Pseudouridylate synthase RPUSD2 (Rpusd2), Mus musculus

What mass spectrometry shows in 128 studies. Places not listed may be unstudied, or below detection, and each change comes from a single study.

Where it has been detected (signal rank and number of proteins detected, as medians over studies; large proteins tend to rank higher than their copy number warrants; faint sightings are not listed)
* retinal progenitor cells	no. 1700 of 4700 (1 study)
* B16-F10 cells	no. 2100 of 7400 (1 study)
* MIN6 cells	no. 2400 of 8300 (1 study)
* CGR8 cells	no. 2200 of 6000 (1 study)
* pluripotent stem cells	no. 2400 of 7000 (1 study)
* activated CD4+ T cells	no. 2100 of 4600 (2 studies, 1700 to 2400)
* retina	no. 2700 of 7500 (2 studies, 2400 to 3100)
* lymph node T cells	no. 2700 of 7000 (1 study)
* E0771 cells	no. 2500 of 6000 (1 study)
* preCFU-E bone marrow progenitors	no. 2300 of 4400 (1 study)
* neural stem cells	no. 2700 of 6000 (2 studies, 2100 to 3300)
* immortalized bone marrow-derived macrophages	no. 2500 of 5100 (3 studies, 1500 to 3600)
* ML-1 cells	no. 2900 of 7000 (1 study)
* blood progenitor cells	no. 3200 of 8300 (1 study)
* neuroblastoma tumor	no. 3200 of 8200 (2 studies, 2300 to 4000)
* naive CD4+ T cells	no. 2300 of 4200 (2 studies, 2200 to 2400)
* embryonic stem cells	no. 2600 of 5000 (21 studies, middle half 2100 to 3100)
* Ba/F3 cells	no. 2600 of 4900 (1 study)
* activated B cells	no. 3400 of 7800 (2 studies, 3000 to 3800)
* spermatocytes	no. 3200 of 7000 (1 study)
* somites	no. 3400 of 7500 (1 study)
* NSC-34 cells	no. 3100 of 6300 (1 study)
* gastruloids	no. 2800 of 5000 (1 study)
* preMegE bone marrow progenitors	no. 2600 of 4200 (1 study)
* mini-oocytes	no. 3100 of 6000 (1 study)
* B cells	no. 3300 of 6800 (2 studies, 3000 to 3600)
* small intestine	no. 2900 of 5200 (1 study)
* N9 microglia	no. 3200 of 6300 (1 study)
* IMG microglial cells	no. 3600 of 7700 (2 studies, 2700 to 4400)
* anterior presomitic mesoderm	no. 3500 of 7500 (1 study)
* BV-2 cells	no. 3500 of 7100 (2 studies)
* spinal cord stem cell cultures	no. 2900 of 4900 (1 study)
* cytotoxic T cells	no. 3400 of 6600 (5 studies, 2300 to 4000)
* posterior presomitic mesoderm	no. 3600 of 7400 (1 study)
* RAW264.7 cells	no. 3200 of 5500 (2 studies, 2200 to 4100)
* T-cell blasts	no. 2800 of 4100 (1 study)
* CD8+ T cells	no. 3700 of 6900 (8 studies, middle half 3300 to 3800)
* naive CD8+ T cells	no. 3100 of 4700 (2 studies, 2600 to 3500)
* neural retina	no. 3300 of 5300 (1 study)
* activated splenocytes	no. 3300 of 5000 (1 study)
* embryo	no. 3500 of 5700 (1 study)
* spleen B cells	no. 3600 of 5900 (2 studies, 3500 to 3600)
* T cells	no. 3800 of 6800 (2 studies, 3700 to 3900)
* MH22a cells	no. 3800 of 6300 (1 study)
* thymus	no. 4300 of 8000 (1 study)
* head	no. 3600 of 5800 (1 study)
* spermatogonia	no. 4100 of 7300 (1 study)
* bone marrow inflammatory monocytes	no. 4100 of 6700 (1 study)
* small cell lung cancer cells	no. 3800 of 5700 (1 study)
* Th17 cells	no. 4000 of 6000 (1 study)
* ovary	no. 4600 of 7900 (1 study)
* embryo head	no. 4400 of 7400 (1 study)
* hematopoietic progenitor cells	no. 4200 of 6600 (1 study)
* cerebral cortex	no. 4400 of 6800 (1 study)
* testis	no. 5100 of 8900 (2 studies, 4400 to 5700)
* Th2 cells	no. 4500 of 7200 (2 studies, 4200 to 4900)
* liver	no. 4800 of 8000 (4 studies, 2400 to 7300)
* colon epithelial cells	no. 4800 of 7700 (1 study)
* NIH-3T3 cells	no. 4600 of 6800 (1 study)
* pancreas	no. 5000 of 7900 (1 study)
* CD4+ T cells	no. 4800 of 7100 (5 studies, 3800 to 4800)
* lung	no. 5600 of 9700 (1 study)
* striatum	no. 5200 of 8300 (2 studies, 5000 to 5300)
* microglia	no. 4800 of 7000 (1 study)
* glomeruli	no. 5700 of 9700 (1 study)
* bone marrow-derived macrophages	no. 5100 of 7800 (1 study)
* large intestine	no. 5000 of 7300 (1 study)
* spleen	no. 5400 of 8200 (4 studies, 4200 to 5500)
* cortical neurons	no. 5500 of 8600 (1 study)
* kidney	no. 5700 of 8700 (2 studies, 4100 to 7300)
* colon	no. 6000 of 9400 (2 studies, 5300 to 6700)
* brain	no. 5800 of 8500 (4 studies, 3400 to 6200)

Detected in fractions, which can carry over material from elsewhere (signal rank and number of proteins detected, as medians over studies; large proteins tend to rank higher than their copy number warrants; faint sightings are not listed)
* embryonic stem cells, chromatin	no. 1900 of 7900 (1 study)

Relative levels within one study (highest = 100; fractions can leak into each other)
* BV-2 cells 100, microglia 26
* fractions of neural stem cells: cytosol 100, whole 46, nucleus 10

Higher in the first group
* mouse oocytes and preimplantation embryos | 8-cell embryo vs 4-cell embryo | 4.2-fold (n=3)
* primary B cells from mouse lymph nodes, activated in culture | LPS + IL-4 stimulation vs naive | 1.7-fold (n=3)
* primary B cells from mouse lymph nodes | activated vs naive | 2.7-fold (n=3)
* B cells purified from lymph nodes of adult C57BL/6 mice | anti-IgM (40 h) vs naive | 1.9-fold (n=3)
* B cells purified from lymph nodes of adult C57BL/6 mice | anti-IgM + anti-CD40 (40 h) vs naive | 2-fold (n=3)
* B cells purified from lymph nodes of adult C57BL/6 mice | anti-IgM + anti-CD40 + IL-4 (40 h) vs naive | 1.8-fold (n=3)
* B cells purified from lymph nodes of adult C57BL/6 mice | anti-IgM + IL-4 (40 h) vs naive | 1.7-fold (n=3)
* single pre-implantation mouse embryos | FOXO inhibitor vs none, both under mTOR inhibitor for 2 days | 1.6-fold (n=5)
* single pre-implantation mouse embryos | FOXO inhibitor vs none, both under mTOR inhibitor for 5 days | 2.3-fold (n=4)
* mouse embryonic fibroblasts and early iPSC colonies during reprogramming with Yamanaka factors | day 3 vs day 0 of reprogramming, wild-type | 2.6-fold (n=3)
* mouse embryonic fibroblasts and early iPSC colonies during reprogramming with Yamanaka factors | day 3 vs day 0 of reprogramming, CYLD-deficient | 3-fold (n=3)
* primary hepatocytes isolated from mouse liver, cultured | Lrrc58 siRNA A vs scramble siRNA | 1.5-fold (n=5)
* allograft tumors of mouse melanoma cells grown in C57BL/6 mice | Ndufs4 knockout vs non-targeting control | 1.4-fold (n=4)

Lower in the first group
* splenic CD23+ B cells from mice, purified and stimulated in vitro | TLR9 ligand added vs none, in Rock1 knockout B cells stimulated with anti-IgM and anti-CD40 | 1.3-fold (n=4)
* cytoplasmic fraction of bone marrow cells from INR leukemic mice co-cultured with bone marrow endothelial cells | Compound 27 Elovl1 inhibitor (5 days) vs vehicle | 1.6-fold (n=3)
* mouse embryonic fibroblasts and early iPSC colonies during reprogramming with Yamanaka factors | CYLD-deficient vs wild-type, day 3 of reprogramming | 2.8-fold (n=3)
* mouse embryonic fibroblasts and early iPSC colonies during reprogramming with Yamanaka factors | CYLD-deficient vs wild-type, day 4 of reprogramming | 2.2-fold (n=3)
* J774.2 mouse macrophage cells | Mycobacterium tuberculosis infection (MOI 5, 24 h) vs uninfected | 1.6-fold (n=3)
* neocortex lysate of CD-1 mice | E15.5 vs E14 | 2-fold (n=3)
* oocytes isolated from mouse ovaries | postnatal day 15 vs day 10 | 4.4-fold (n=6)
* right ventricle of mice | Pkp2 conditional knockout vs control | 1.7-fold (n=5)
* subcutaneous white adipose tissue of male C57BL/6J mice | cold (5 °C) vs thermoneutral (30 °C), 3 weeks | 2.2-fold (n=5)

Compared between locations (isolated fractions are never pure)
* mouse neural stem cells | nucleus vs whole cell input | 4.2-fold lower (n=4)
* mouse neural stem cells | nucleus vs cytosol | 9.2-fold lower (n=4)

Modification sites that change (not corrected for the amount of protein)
* T490 phosphorylation (Q149F1): mouse Ba/F3 cells expressing FLT3-ITD with the insertion in the juxtamembrane domain | quizartinib (24 h) vs untreated | 1.9-fold lower (n=4)